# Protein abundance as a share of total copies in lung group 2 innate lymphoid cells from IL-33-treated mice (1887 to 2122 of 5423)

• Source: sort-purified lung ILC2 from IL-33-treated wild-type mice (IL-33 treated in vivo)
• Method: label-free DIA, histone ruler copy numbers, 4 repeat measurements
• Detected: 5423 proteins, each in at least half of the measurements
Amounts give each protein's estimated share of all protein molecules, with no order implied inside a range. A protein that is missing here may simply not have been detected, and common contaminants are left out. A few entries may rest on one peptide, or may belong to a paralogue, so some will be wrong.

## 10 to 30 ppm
• Acsl4 – Long-chain-fatty-acid--CoA ligase 4
• Add1 – Alpha-adducin
• Adgre5 – Adhesion G protein-coupled receptor E5
• Adpgk – ADP-dependent glucokinase
• Adprs – ADP-ribosylhydrolase ARH3
• Agps – Alkyldihydroxyacetonephosphate synthase, peroxisomal
• Akr1b10 – Aldo-keto reductase family 1, member B10 (aldose reductase)
• Aldh16a1 – Aldehyde dehydrogenase family 16 member A1
• Ap2a2 – AP-2 complex subunit alpha-2
• Apaf1 – Apoptotic protease-activating factor 1
• Apip – Methylthioribulose-1-phosphate dehydratase
• Apoo – MICOS complex subunit Mic26
• Arfgap2 – ADP-ribosylation factor GTPase-activating protein 2
• Arfip1 – Arfaptin-1
• Arhgap15 – Rho GTPase-activating protein 15
• Arrb1 – Beta-arrestin-1
• Ash2l – Set1/Ash2 histone methyltransferase complex subunit ASH2
• Atg3 – Ubiquitin-like-conjugating enzyme ATG3
• Atxn2l – Ataxin-2-like protein
• B4galnt1 – Beta-1,4 N-acetylgalactosaminyltransferase 1
• Bag1 – BAG family molecular chaperone regulator 1
• Bccip – BRCA2 and CDKN1A-interacting protein
• Bcl7b – B-cell CLL/lymphoma 7 protein family member B
• Bola2 – BolA-like protein 2
• Bop1 – Ribosome biogenesis protein BOP1
• Bri3bp – BRI3-binding protein
• Ccdc25 – Coiled-coil domain-containing protein 25
• Cdc42se2 – CDC42 small effector protein 2
• Cdk11b – Cyclin-dependent kinase 11B
• Cdkn2aip – CDKN2A-interacting protein
• Cenpa – Histone H3-like centromeric protein A
• Cers2 – Ceramide synthase 2
• Cetn2 – Centrin-2
• Cherp – Calcium homeostasis endoplasmic reticulum protein
• Chil3 – Chitinase-like protein 3
• Ckap5 – Cytoskeleton-associated protein 5
• Clec2d – C-type lectin domain family 2 member D
• Cmtr1 – Cap-specific mRNA (nucleoside-2'-O-)-methyltransferase 1
• Copg2 – Coatomer subunit gamma-2
• Cox7b – Cytochrome c oxidase subunit 7B, mitochondrial
• Cox7c – Cytochrome c oxidase subunit 7C, mitochondrial
• Cpsf3 – Cleavage and polyadenylation specificity factor subunit 3
• Cpsf4 – Cleavage and polyadenylation specificity factor subunit 4
• Cpsf7 – Cleavage and polyadenylation specificity factor subunit 7
• Cr1l – Complement component receptor 1-like protein
• Cstf3 – Cleavage stimulation factor subunit 3
• Cul3 – Cullin-3
• Cyfip1 – Cytoplasmic FMR1-interacting protein 1
• Cyfip2 – Cytoplasmic FMR1-interacting protein 2
• Cyth1 – Cytohesin-1
• Cyth4 – Cytohesin-4
• Dctn4 – Dynactin subunit 4
• Dcun1d1 – DCN1-like protein 1
• Ddi2 – Protein DDI1 homolog 2
• Dhcr7 – 7-dehydrocholesterol reductase
• Dnajb6 – DnaJ homolog subfamily B member 6
• Dnajc19 – Mitochondrial import inner membrane translocase subunit TIM14
• Dnajc2 – DnaJ homolog subfamily C member 2
• Dpysl3 – Dihydropyrimidinase-related protein 3
• Dr1 – Protein Dr1
• Ech1 – Delta(3,5)-Delta(2,4)-dienoyl-CoA isomerase, mitochondrial
• Ecpas – Proteasome adapter and scaffold protein ECM29
• Edc4 – Enhancer of mRNA-decapping protein 4
• Eed – Polycomb protein EED
• Eif2d – Eukaryotic translation initiation factor 2D
• Emc2 – ER membrane protein complex subunit 2
• Emc7 – Endoplasmic reticulum membrane protein complex subunit 7
• Epb41l2 – Band 4.1-like protein 2
• Eral1 – GTPase Era, mitochondrial
• Ercc6l – DNA excision repair protein ERCC-6-like
• Exosc10 – Exosome complex component 10
• F2 – Prothrombin
• FAM120A – Constitutive coactivator of PPAR-gamma-like protein 1
• Fam3c – Protein FAM3C
• Fli1 – Friend leukemia integration 1 transcription factor
• Fundc2 – FUN14 domain-containing protein 2
• Fyb1 – FYN-binding protein 1
• G3bp2 – Ras GTPase-activating protein-binding protein 2
• Gatad2b – Transcriptional repressor p66-beta
• Gbp2 – Guanylate-binding protein 2
• Gbp3 – Guanylate-binding protein 3
• Gcn1 – Stalled ribosome sensor GCN1
• Gfus – GDP-L-fucose synthase
• Ghitm – Growth hormone-inducible transmembrane protein
• Gimap8 – GTPase IMAP family member 8
• Gnas – Guanine nucleotide-binding protein G(s) subunit alpha isoforms short
• Gnpnat1 – Glucosamine 6-phosphate N-acetyltransferase
• Grap – GRB2-related adapter protein
• Grhpr – Glyoxylate reductase/hydroxypyruvate reductase
• Gsk3b – Glycogen synthase kinase-3 beta
• Gvin1 – Interferon-induced very large GTPase 1
• H1-6 – Histone H1t
• H2bc14/H2bc18 – Histone H2B type 1-M
• Hccs – Holocytochrome c-type synthase
• Hdac2 – Histone deacetylase 2
• Hdhd5 – Haloacid dehalogenase-like hydrolase domain-containing 5
• Hibadh – 3-hydroxyisobutyrate dehydrogenase, mitochondrial
• Hibch – 3-hydroxyisobutyryl-CoA hydrolase, mitochondrial
• Hip1r – Huntingtin-interacting protein 1-related protein
• Htatsf1 – 17S U2 SnRNP complex component HTATSF1
• Htra2 – Serine protease HTRA2, mitochondrial
• Iah1 – Isoamyl acetate-hydrolyzing esterase 1 homolog
• Icam2 – Intercellular adhesion molecule 2
• Idh1 – Isocitrate dehydrogenase [NADP] cytoplasmic
• Ifi203 – Interferon-activable protein 203
• Inpp1 – Inositol polyphosphate 1-phosphatase
• Junb – Transcription factor JunB
• Kdsr – 3-ketodihydrosphingosine reductase
• Lactb – Serine beta-lactamase-like protein LACTB, mitochondrial
• Lamp2 – Lysosome-associated membrane glycoprotein 2
• Lamtor3 – Ragulator complex protein LAMTOR3
• Lgals9 – Galectin-9
• Lsm14a – Protein LSM14 homolog A
• Lyn – Tyrosine-protein kinase Lyn
• Map2k6 – Dual specificity mitogen-activated protein kinase kinase 6
• Mark2 – Serine/threonine-protein kinase MARK2
• Mbd3 – Methyl-CpG-binding domain protein 3
• Mcmbp – Mini-chromosome maintenance complex-binding protein
• Mcu – Calcium uniporter protein, mitochondrial
• Mecr – Enoyl-[acyl-carrier-protein] reductase, mitochondrial
• Metap1 – Methionine aminopeptidase 1
• Mettl26 – Methyltransferase-like 26
• Mob4 – MOB-like protein phocein
• Mpst – 3-mercaptopyruvate sulfurtransferase
• Mrpl49 – Large ribosomal subunit protein mL49
• Mrps34 – Small ribosomal subunit protein mS34
• Mrps6 – Small ribosomal subunit protein bS6m
• Msh6 – DNA mismatch repair protein Msh6
• Msi2 – RNA-binding protein Musashi homolog 2
• Mt3 – Metallothionein-3
• Mtco1 – Cytochrome c oxidase subunit 1
• Mthfs – 5-formyltetrahydrofolate cyclo-ligase
• Mtx1 – Metaxin-1
• Myadm – Myeloid-associated differentiation marker
• Myo1f – Unconventional myosin-If
• Nae1 – NEDD8-activating enzyme E1 regulatory subunit
• Naxd – ATP-dependent (S)-NAD(P)H-hydrate dehydratase
• Nelfcd – Negative elongation factor D
• Nfatc2 – Nuclear factor of activated T-cells, cytoplasmic 2
• Nif3l1 – NIF3-like protein 1
• Nipsnap2 – Protein NipSnap homolog 2
• Nnt – NAD(P) transhydrogenase, mitochondrial
• Nrdc – Nardilysin
• Nup153 – Nuclear pore complex protein Nup153
• Ogt – UDP-N-acetylglucosamine--peptide N-acetylglucosaminyltransferase 110 kDa subunit
• Pak1ip1 – p21-activated protein kinase-interacting protein 1
• Pcyt1a – Choline-phosphate cytidylyltransferase A
• Pepd – Xaa-Pro dipeptidase
• Pes1 – Pescadillo homolog
• Phf6 – PHD finger protein 6
• Pigk – GPI-anchor transamidase
• Plcg2 – 1-phosphatidylinositol 4,5-bisphosphate phosphodiesterase gamma-2
• Plekha2 – Pleckstrin homology domain-containing family A member 2
• Pmf1 – Polyamine-modulated factor 1
• Pole3 – DNA polymerase epsilon subunit 3
• Polr2a – DNA-directed RNA polymerase II subunit RPB1
• Polr2d – DNA-directed RNA polymerase II subunit RPB4
• Ppat – Amidophosphoribosyltransferase
• Ppie – Peptidyl-prolyl cis-trans isomerase E
• Ppme1 – Protein phosphatase methylesterase 1
• Ppp1r11 – E3 ubiquitin-protein ligase PPP1R11
• Ppp1r8 – Nuclear inhibitor of protein phosphatase 1
• Ppp2ca – Serine/threonine-protein phosphatase 2A catalytic subunit alpha isoform
• Ppp4r2 – Serine/threonine-protein phosphatase 4 regulatory subunit 2
• Prim2 – DNA primase large subunit
• Prkar2a – cAMP-dependent protein kinase type II-alpha regulatory subunit
• Prpf3 – U4/U6 small nuclear ribonucleoprotein Prp3
• Ptgr2 – Prostaglandin reductase 2
• Ptk2b – Protein-tyrosine kinase 2-beta
• Ptms – Parathymosin
• Pum3 – Pumilio homolog 3
• Pus1 – Pseudouridylate synthase 1 homolog
• Q80WR5 – UPF0688 protein C1orf174 homolog
• Rab27b – Ras-related protein Rab-27B
• Rabif – Guanine nucleotide exchange factor MSS4
• Rbm12 – RNA-binding protein 12
• Rcn2 – Reticulocalbin-2
• Rhof – Rho-related GTP-binding protein RhoF
• Ric8a – Chaperone Ric-8A
• Rnf213 – E3 ubiquitin-protein ligase RNF213
• Rpf2 – Ribosome production factor 2 homolog
• Rps6ka5 – Ribosomal protein S6 kinase alpha-5
• Rrs1 – Ribosome biogenesis regulatory protein homolog
• Runx1 – Runt-related transcription factor 1
• Rwdd1 – RWD domain-containing protein 1
• Scamp3 – Secretory carrier-associated membrane protein 3
• Sec23a – Protein transport protein Sec23A
• Sec62 – Translocation protein SEC62
• Serpinb9 – Leukocyte elastase inhibitor
• Sh2d2a – SH2 domain-containing protein 2A
• Sh3glb1 – Endophilin-B1
• Sh3glb2 – Endophilin-B2
• Sin3a – Paired amphipathic helix protein Sin3a
• Skap1 – Src kinase-associated phosphoprotein 1
• Slfn5 – Schlafen family member 5
• Snap23 – Synaptosomal-associated protein 23
• Snf8 – Vacuolar-sorting protein SNF8
• Son – Protein SON
• Srgn – Serglycin
• Srpk1 – SRSF protein kinase 1
• Srpra – Signal recognition particle receptor subunit alpha
• Srrm1 – Serine/arginine repetitive matrix protein 1
• Srsf11 – Serine and arginine-rich-splicing factor 11
• Stap1 – Signal-transducing adaptor protein 1
• Stat6 – Signal transducer and transcription activator 6
• Stx7 – Syntaxin-7
• Stxbp2 – Syntaxin-binding protein 2
• Sympk – Symplekin
• Sypl1 – Synaptophysin-like protein 1
• Taco1 – Translational activator of cytochrome c oxidase 1
• Tbc1d15 – TBC1 domain family member 15
• Tbce – Tubulin-specific chaperone E
• Thop1 – Thimet oligopeptidase
• Thumpd3 – tRNA (guanine(6)-N(2))-methyltransferase THUMP3
• Tm9sf2 – Transmembrane 9 superfamily member 2
• Tmem167a – Protein kish-A
• Tmem254 – Transmembrane protein 254
• Tnpo3 – Transportin-3
• Trappc3 – Trafficking protein particle complex subunit 3
• Trip13 – Pachytene checkpoint protein 2 homolog
• Tsc22d4 – TSC22 domain family protein 4
• Tsg101 – Tumor susceptibility gene 101 protein
• Tubal3 – Tubulin alpha chain-like 3
• Uba3 – NEDD8-activating enzyme E1 catalytic subunit
• Uba7 – Ubiquitin-like modifier-activating enzyme 7
• Ubap2l – Ubiquitin-associated protein 2-like
• Ubash3a – Ubiquitin-associated and SH3 domain-containing protein A
• Uso1 – General vesicular transport factor p115
• Vps37b – Vacuolar protein sorting-associated protein 37B
• Vrk3 – Serine/threonine-protein kinase VRK3
• Wbp2 – WW domain-binding protein 2
• Wdr18 – WD repeat-containing protein 18
• Zbp1 – Z-DNA-binding protein 1
• Zbtb8os – Protein archease
• Zcchc8 – Zinc finger CCHC domain-containing protein 8
• Znf593 – Zinc finger protein 593